## Bordetella pertussis hfq deletion mutant versus wild type in iron-replete medium (rows 1–194 of 389)

An isogenic B. pertussis Tohama I strain lacking the RNA chaperone Hfq was compared with its wild-type parent, both grown to late exponential phase in iron-replete Steiner-Scholte medium. Hfq stabilises small regulatory RNAs and helps them pair with target mRNAs, so its loss can change the levels of many proteins without any change in transcription.

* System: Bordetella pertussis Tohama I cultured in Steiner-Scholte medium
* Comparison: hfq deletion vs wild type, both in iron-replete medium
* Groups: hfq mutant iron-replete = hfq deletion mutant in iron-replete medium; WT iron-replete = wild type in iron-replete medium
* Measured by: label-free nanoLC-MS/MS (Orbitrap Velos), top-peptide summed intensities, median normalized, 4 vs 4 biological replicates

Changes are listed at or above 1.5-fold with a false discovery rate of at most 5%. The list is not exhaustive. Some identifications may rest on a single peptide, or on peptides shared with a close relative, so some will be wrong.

Of 1070 proteins tested, 222 were higher and 167 lower in “hfq mutant iron-replete” than in “WT iron-replete”.

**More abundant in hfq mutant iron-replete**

| gene | accession | protein name | fold change | replicates agreeing | q |
| --- | --- | --- | --- | --- | --- |
| fhaS | Q7VVJ2 | Adhesin | 17-fold | 4/4 | 0.04 |
| fadD | Q7VV75 | Long-chain-fatty-acid--CoA ligase | 16-fold | 4/4 | 0.0009 |
| BP1563 | Q7VY03 | Chromate reductase | 15-fold | 4/4 | 5e-05 |
| BP0664 | Q7VRZ5 | Exported protein | 13-fold | 4/4 | 0.0005 |
| BP2755 | Q7VVC2 | Exported protein | 13-fold | 4/4 | 0.002 |
| BP0663 | Q7VRZ6 | Uncharacterized protein | 12-fold | 4/4 | 1e-07 |
| rnr | Q7VTK5 | Ribonuclease R | 12-fold | 4/4 | 1e-07 |
| BP3322 | Q7VU18 | Binding-protein-dependent transport protein | 11-fold | 4/4 | 4e-05 |
| BP2802 | Q7VV83 | Exported protein | 11-fold | 4/4 | 0.0002 |
| BP1358 | Q7VYI0 | Exported protein | 10-fold | 4/4 | 0.0002 |
| rkpK | Q7VT29 | UDP-glucose 6-dehydrogenase | 10-fold | 4/4 | 2e-06 |
| BP3521 | Q7VTL0 | Membrane protein | 9.5-fold | 4/4 | 0.0002 |
| pntaA | Q7VV14 | NAD(P) transhydrogenase subunit alpha part 1 | 8.7-fold | 4/4 | 6e-06 |
| BP2936 | Q7VUX9 | Exported protein | 8.6-fold | 4/4 | 0.009 |
| acnB | Q7VX06 | Aconitate hydratase B | 8.3-fold | 4/4 | 3e-05 |
| coaD | Q7VTP4 | Phosphopantetheine adenylyltransferase | 7.8-fold | 4/4 | 3e-06 |
| pheS | Q7VVR4 | Phenylalanine--tRNA ligase alpha subunit | 7.3-fold | 4/4 | 3e-06 |
| BP2352 | Q7VWA8 | Periplasmic substrate-binding transport protein | 7.2-fold | 4/4 | 0.0003 |
| BP2093 | Q7VWU8 | Enoyl-CoA hydratase/isomerase-like protein | 6.8-fold | 4/4 | 0.01 |
| BP1948 | Q7VX60 | Branched-chain amino acid-binding protein | 6.8-fold | 4/4 | 0.001 |
| hisZ | Q7VWM0 | ATP phosphoribosyltransferase regulatory subunit | 6.4-fold | 4/4 | 6e-05 |
| BP0806 | Q7VZT1 | methylaspartate ammonia-lyase | 5.9-fold | 4/4 | 0.01 |
| htpX | Q7VWH2 | Protease HtpX homolog | 5.7-fold | 4/4 | 0.001 |
| BP1532 | Q7VY31 | Amino acid-binding periplasmic protein | 5.7-fold | 4/4 | 0.0003 |
| BP0301 | Q7W061 | ABC transporter substrate binding protein | 5.4-fold | 4/4 | 1e-05 |
| BP3468 | Q7VTP7 | Molybdenum cofactor sulfurase middle domain-containing protein | 5.3-fold | 4/4 | 0.0006 |
| BP2661 | Q7VVJ6 | Exported protein | 4.8-fold | 4/4 | 0.0001 |
| BP3136 | Q7VUG0 | Sulfatase | 4.6-fold | 4/4 | 0.001 |
| metH | Q7VTE8 | Methionine synthase | 4.5-fold | 4/4 | 0.0002 |
| BP3131 | Q7VUG5 | Oxygenase | 4.5-fold | 4/4 | 6e-05 |
| BP0454 | Q7VSH0 | Exported protein | 4.2-fold | 4/4 | 0.002 |
| BP3577 | Q7VTG3 | ABC transporter ATP-binding protein | 4.1-fold | 4/4 | 8e-05 |
| BP0122 | Q7W0J4 | Sugar ABC transporter, ATP-binding protein | 4.1-fold | 4/4 | 0.002 |
| mucD | Q7VW38 | Probable periplasmic serine endoprotease DegP-like | 4.1-fold | 4/4 | 3e-05 |
| nagZ | Q7VWV8 | Beta-hexosaminidase | 3.8-fold | 4/4 | 7e-05 |
| ptlF | Q7VSX5 | Type IV secretion system protein PtlF | 3.8-fold | 4/4 | 0.02 |
| spoT | Q7U362 | Guanosine-3',5'-bis(Diphosphate) 3'-pyrophosphohydrolase | 3.8-fold | 4/4 | 0.0002 |
| catJ | Q7W0C3 | 3-oxoadipate CoA-transferase subunit B | 3.8-fold | 4/4 | 0.0004 |
| BP3117 | Q7VUH8 | Restriction endonuclease | 3.7-fold | 4/4 | 0.008 |
| glnH | Q7VXZ7 | Glutamine-binding periplasmic protein | 3.7-fold | 4/4 | 0.0006 |
| lolC | Q7VZ32 | Lipoprotein releasing system transmembrane protein | 3.6-fold | 4/4 | 0.04 |
| BP0178 | Q7W0F9 | Lipoprotein | 3.5-fold | 4/4 | 0.0002 |
| BP2394 | Q7VW72 | Glutathione transport system permease protein GsiD | 3.4-fold | 4/4 | 0.008 |
| rplC | Q7VTD3 | Large ribosomal subunit protein uL3 | 3.4-fold | 4/4 | 0.0003 |
| BP3568 | Q7VTH2 | Exported protein | 3.3-fold | 4/4 | 0.0003 |
| BP2506 | Q7VVX5 | DNA repair protein RecN | 3.3-fold | 4/4 | 0.02 |
| mnmA | Q7U359 | tRNA-specific 2-thiouridylase MnmA | 3.3-fold | 4/4 | 4e-05 |
| lpxD | Q7VYC0 | UDP-3-O-acylglucosamine N-acyltransferase | 3.2-fold | 4/4 | 2e-05 |

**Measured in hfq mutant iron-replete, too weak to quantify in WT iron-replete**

| gene name | accession | protein | replicates detected |
| --- | --- | --- | --- |
| gpsA | Q7VS47 | Glycerol-3-phosphate dehydrogenase [NAD(P)+] | 4/4 |
| BP2915 | Q7VV00 | Exported protein | 4/4 |
| BP1726 | Q7VXM5 | MerR-family transcriptional regulator | 4/4 |
| BP2418 | Q7VW51 | ABC transport protein, substrate-binding component | 4/4 |
| BP0937 | Q7VZH1 | Phage-related protein | 4/4 |
| BP0665 | Q7VRZ4 | Thymidine diphosphoglucose 4,6-dehydratase | 4/4 |
| BP0682 | Q7W019 | Exported protein | 4/4 |
| nuoM | Q7VZP3 | NADH-ubiquinone oxidoreductase, chain M | 4/4 |
| moaD | Q7VVF9 | Molybdopterin synthase sulfur carrier subunit | 4/4 |
| BP2271 | Q7VWI0 | Regulatory lipoprotein | 4/4 |
| coIII | Q7VT17 | cytochrome-c oxidase | 4/4 |
| BP3667 | Q7VT84 | GntR family regulatory proteins | 4/4 |
| BP0606 | Q7VS44 | Rhodanese domain-containing protein | 4/4 |
| BP3823 | Q7VSU9 | DUF3460 family protein | 4/4 |
| BP1715 | Q7VXN5 | Permease | 4/4 |
| lolA | Q7VW06 | Outer-membrane lipoprotein carrier protein | 4/4 |
| BP0597 | Q7VS52 | Membrane protein | 4/4 |
| lep | Q79GN3 | Signal peptidase I | 4/4 |
| BP3499 | Q7VTM4 | Uncharacterized protein | 4/4 |
| BP2395 | Q7VW71 | Glutathione transport system permease protein GsiC | 4/4 |
| BP3455 | Q7VTQ9 | Taurine dioxygenase | 4/4 |
| BP3498 | Q7VTM5 | Decarboxylase | 4/4 |
| BP2269 | Q79GP0 | Xanthine/uracil family permease | 4/4 |
| BP0612 | Q7VS39 | Exported protein | 4/4 |
| BP0064 | Q7W0N4 | DJ-1/PfpI domain-containing protein | 4/4 |
| tatC | Q7VSY0 | Sec-independent protein translocase protein TatC | 4/4 |
| BP0637 | Q7VS19 | Zn-ribbon domain-containing OB-fold protein | 4/4 |
| BP2066 | Q7VWX0 | Exported protein | 4/4 |
| BP3454 | Q7VTR0 | Lipoprotein | 4/4 |
| BP3489 | Q7VTN0 | CinA C-terminal domain-containing protein | 4/4 |
| BP2219 | Q7VWJ6 | Cell surface protein | 4/4 |
| BP2416 | Q7VW53 | LysR-family transcriptional regulator | 4/4 |
| BP1083 | Q7VZ54 | Membrane protein | 4/4 |
| BP2090 | Q7VWV1 | ABC-transporter substrate-binding protein | 4/4 |
| BP0913 | Q7VZJ2 | Exported protein | 4/4 |
| BP3522 | Q7VTK9 | Membrane protein | 4/4 |
| mucB | Q7VW37 | Sigma factor regulatory protein | 4/4 |
| ctaD | Q7VT14 | Cytochrome c oxidase subunit 1 | 4/4 |
| moaE | Q7VVG0 | Molybdopterin synthase catalytic subunit | 4/4 |
| trkA | Q7VS70 | Trk system potassium uptake protein TrkA | 4/4 |
| BP1355 | Q7VYI2 | Probable LacI-family transcriptional regulator | 4/4 |
| BP1758 | Q7VXJ9 | Probable fatty acid desaturase | 4/4 |
| hemF | Q7VWE7 | Oxygen-dependent coproporphyrinogen-III oxidase | 4/4 |
| BP1079 | Q7VZ55 | CRM domain-containing protein | 4/4 |
| ptlC | Q7VSX9 | Type IV secretion system protein PtlC | 4/4 |
| BP2692 | Q7VVH3 | ABC-transport protein, solute-binding component | 4/4 |
| BP0305 | Q7W057 | High-affinity branched-chain amino acid transporter, ATP-binding protein | 4/4 |
| BP0500 | Q7VSD3 | DUF3120 domain-containing protein | 4/4 |
| BP3118 | Q7VUH7 | Fido domain-containing protein | 4/4 |

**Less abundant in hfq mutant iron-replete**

| gene name | accession | description | fold change | replicates agreeing | q |
| --- | --- | --- | --- | --- | --- |
| BP0354 | Q7VSP8 | Probable ornithine cyclodeaminase | 15-fold | 4/4 | 2e-05 |
| dnaE | Q7VWC8 | DNA polymerase III subunit alpha | 8.8-fold | 4/4 | 0.004 |
| lysA | Q7VT97 | Diaminopimelate decarboxylase | 8.4-fold | 4/4 | 5e-07 |
| BP0258 | Q7W095 | HTH-type transcriptional regulator | 8-fold | 4/4 | 0.04 |
| ppk | Q7VZ62 | Polyphosphate kinase | 7.4-fold | 4/4 | 3e-05 |
| pyrD | Q7VTR9 | Dihydroorotate dehydrogenase (quinone) | 5.8-fold | 4/4 | 5e-05 |
| relA | Q7VTF3 | GTP pyrophosphokinase | 5.7-fold | 3/3 | 0.002 |
| BP2804 | Q7VV81 | Iron-sulfur protein | 4.9-fold | 4/4 | 0.01 |
| BP0217 | Q7W0C8 | 3-hydroxybutyryl-CoA dehydrogenase | 4.9-fold | 4/4 | 9e-06 |
| argA | Q7VWC5 | Amino-acid acetyltransferase | 4.8-fold | 4/4 | 0.0001 |
| tviD | Q7VXV8 | N-terminal region of capsular polysaccharide biosynthesis protein (Partial) | 4.6-fold | 4/4 | 0.02 |
| secB | Q7VS46 | Protein-export protein SecB | 4.5-fold | 4/4 | 2e-06 |
| dadX | Q7VYT6 | Alanine racemase | 4.4-fold | 4/4 | 0.004 |
| BP0529 | Q7VSA8 | Autotransporter | 4.1-fold | 4/4 | 4e-05 |
| BP2589 | Q7VVQ5 | DNA-binding protein | 4-fold | 4/4 | 0.01 |
| tex | Q45388 | Protein tex | 4-fold | 4/4 | 0.0004 |
| BP1320 | Q7VYK5 | Pyridoxal phosphate homeostasis protein | 4-fold | 4/4 | 0.0006 |
| ndk | Q7VWK7 | Nucleoside diphosphate kinase | 3.9-fold | 4/4 | 6e-06 |
| trxC | Q7VXN6 | Thioredoxin 2 | 3.7-fold | 4/4 | 2e-05 |
| BP2966 | Q7VUV4 | Probable carboxylesterase | 3.7-fold | 4/4 | 0.002 |
| BP1806 | Q7VXG4 | MGS-like domain-containing protein | 3.4-fold | 4/4 | 0.0001 |
| hldD | Q7VZF5 | ADP-L-glycero-D-manno-heptose-6-epimerase | 3.4-fold | 4/4 | 3e-05 |
| gyrA | Q7VZG5 | DNA gyrase subunit A | 3.4-fold | 4/4 | 3e-05 |
| thiD | Q7VTE4 | hydroxymethylpyrimidine kinase | 3.4-fold | 4/4 | 0.01 |
| BP2454 | Q7VW20 | Oxidoreductase | 3.3-fold | 4/4 | 7e-05 |
| BP3268 | Q7VU60 | peptidoglycan lytic exotransglycosylase | 3.1-fold | 4/4 | 6e-05 |
| BP3084 | Q7VUK2 | CobW C-terminal domain-containing protein | 3.1-fold | 4/4 | 1e-05 |
| moaC | Q7VVF8 | Cyclic pyranopterin monophosphate synthase | 3.1-fold | 4/4 | 7e-05 |
| BP0701 | Q7W007 | Arabinose-5-phosphate isomerase | 3.1-fold | 4/4 | 0.003 |
| dnaJ | Q7VVY3 | Chaperone protein DnaJ | 3-fold | 4/4 | 3e-05 |
| pstS | Q7VZ63 | Phosphate-binding protein PstS | 2.9-fold | 3/3 | 0.02 |
| gshB | Q7VY62 | Glutathione synthetase | 2.9-fold | 4/4 | 0.0002 |
| BP0169 | Q7W0G6 | Exported protein | 2.8-fold | 4/4 | 5e-06 |
| prs | Q7VUH1 | Ribose-phosphate pyrophosphokinase | 2.8-fold | 4/4 | 3e-05 |
| rpoD | Q7VWM5 | RNA polymerase sigma factor RpoD | 2.7-fold | 4/4 | 0.0001 |
| ldcA | Q7VXP6 | Muramoyltetrapeptide carboxypeptidase | 2.7-fold | 4/4 | 0.02 |
| BP2571 | Q7VVR7 | Transcriptional regulatory protein | 2.6-fold | 4/4 | 4e-05 |
| BP3809 | Q7VSW1 | 8-oxo-dGTP diphosphatase | 2.6-fold | 4/4 | 0.0002 |
| typA | Q7VYR0 | Large ribosomal subunit assembly factor BipA | 2.5-fold | 4/4 | 3e-05 |
| rlmB | Q7VTK4 | 23S rRNA (guanosine-2'-O-)-methyltransferase RlmB | 2.5-fold | 4/4 | 0.0008 |
| BP2447 | Q7VW25 | 7-methyl-GTP pyrophosphatase | 2.4-fold | 4/4 | 3e-05 |
| BP2841 | Q7VV55 | Short-chain dehydrogenase | 2.4-fold | 4/4 | 6e-05 |
| uvrA | Q7VT90 | UvrABC system protein A | 2.4-fold | 4/4 | 0.01 |
| apaH | Q7W041 | Bis(5'-nucleosyl)-tetraphosphatase, symmetrical | 2.3-fold | 4/4 | 0.0002 |
| BP1874 | Q7VXB6 | Amidase | 2.3-fold | 4/4 | 0.0003 |
| BP0906 | Q7VZJ6 | Peptidase | 2.3-fold | 4/4 | 3e-05 |
| odhB | Q7VZ17 | Dihydrolipoyllysine-residue succinyltransferase component of 2-oxoglutarate dehydrogenase complex | 2.3-fold | 4/4 | 6e-05 |
| BP2017 | Q7VX09 | Haloacid-type dehydrogenase | 2.3-fold | 4/4 | 0.002 |

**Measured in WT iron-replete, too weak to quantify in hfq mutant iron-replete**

| symbol | protein id | name | replicates detected |
| --- | --- | --- | --- |
| rpsR | Q7VV91 | Small ribosomal subunit protein bS18 | 4/4 |
| hfq | Q7VWL6 | RNA-binding protein Hfq | 4/4 |
| BP3037 | Q7VUP1 | DM2 domain-containing protein | 4/4 |
| BP1192 | Q7VYW1 | Exported protein | 4/4 |
| BP2701 | Q7VVG7 | Membrane transport protein | 4/4 |
| BP1175 | Q7VYX6 | Exported protein | 4/4 |
| BP0208 | Q7W0D5 | Oxidoreductase | 4/4 |
| hisF | Q7VSY6 | Imidazole glycerol phosphate synthase subunit HisF | 4/4 |
| acrB | Q7VZD3 | Efflux pump membrane transporter | 4/4 |
| ribF | Q7VXK2 | Riboflavin biosynthesis protein | 4/4 |
| minC | Q7VU93 | Probable septum site-determining protein MinC | 4/4 |
| BP3776 | Q7VSY3 | MttA/Hcf106 family protein | 4/4 |
| nuoJ | Q7VZP6 | NADH-quinone oxidoreductase subunit J | 4/4 |
| gmk | Q7VXZ3 | Guanylate kinase | 4/4 |
| folD1 | Q7VZC8 | Bifunctional protein FolD 1 | 4/4 |
| BP3465 | Q7VTQ0 | Activator of Hsp90 ATPase homologue 1/2-like C-terminal domain-containing protein | 4/4 |
| ptpA | Q7VXH3 | Low molecular weight protein-tyrosine-phosphatase | 4/4 |
| amiC | Q7W0A4 | N-acetylmuramoyl-L-alanine amidase AmiC | 4/4 |
| BP2865 | Q7VV40 | Thioesterase domain-containing protein | 4/4 |
| BP1469 | Q7VY85 | DUF3306 domain-containing protein | 4/4 |
| BP1413 | Q7VYD6 | SPOR domain-containing protein | 4/4 |
| atpB | Q7VU50 | ATP synthase subunit a | 4/4 |
| BP0101B | Q7W0L3 | Alpha/beta hydrolase | 4/4 |
| BP2994 | Q7VUT0 | Possible membrane protein | 4/4 |
| BP3755 | Q7VT02 | Outer membrane protein | 4/4 |
| BP2393 | Q7VW73 | Probable D-aminopeptidase | 4/4 |
| BP2886 | Q7VV24 | Lipoprotein | 4/4 |
| BP2329 | Q7VWD1 | Transferase | 4/4 |
| livF | Q7VYP2 | High-affinity branched-chain amino acid transport, ATP-binding protein | 4/4 |
| BP0625 | Q7VS28 | Probable acyl-CoA dehydrogenase | 4/4 |
| rppH | Q7VTZ7 | RNA pyrophosphohydrolase | 4/4 |
| BP1056 | Q7VZ76 | Membrane protein | 4/4 |
| trmB | Q7VT61 | tRNA (guanine-N(7)-)-methyltransferase | 4/4 |
| BP1729 | Q7VXM2 | Pyridine nucleotide-disulfide oxidoreductase | 4/4 |
| BP1747 | Q7VXK8 | DUF937 domain-containing protein | 4/4 |
| sdaA | Q7VYQ2 | L-serine dehydratase | 4/4 |
| BP1723 | Q7VXM8 | Exported protein | 4/4 |
| BP2500 | Q7VVY1 | Thioredoxin | 4/4 |
| BP0325 | Q7W040 | Membrane protein | 4/4 |
| BP0547 | Q7VS93 | Cytokinin riboside 5'-monophosphate phosphoribohydrolase | 4/4 |
| BP1123 | Q7VZ19 | Membrane protein | 4/4 |
| BP2420 | Q7VW49 | Lipopolysaccharide export system permease protein LptF | 4/4 |
| livG | Q7VYP1 | High-affinity branched-chain amino acid transport, ATP-binding protein | 4/4 |
| BP1849 | Q7VXD0 | Uncharacterized protein | 4/4 |
| BP2057 | Q7VWX7 | Quaternary amine transport ATP-binding protein | 4/4 |
| apaG | Q7VU61 | Protein ApaG | 4/4 |
| BP1766 | Q7VXJ4 | Exported protein | 4/4 |
| darP | Q7VUV5 | Dual-action ribosomal maturation protein DarP | 4/4 |
| BP1448 | Q7VYA2 | Medium/long-chain acyl-CoA thioesterase YigI | 4/4 |

Hfq was detected only in the wild type, which confirms the deletion. The adhesin FhaS and several exported and periplasmic binding proteins rise strongly in the mutant, while the (p)ppGpp synthetase RelA and polyphosphate kinase fall. The comparison rests on a single mutant strain, so a few differences could reflect the strain background and not Hfq.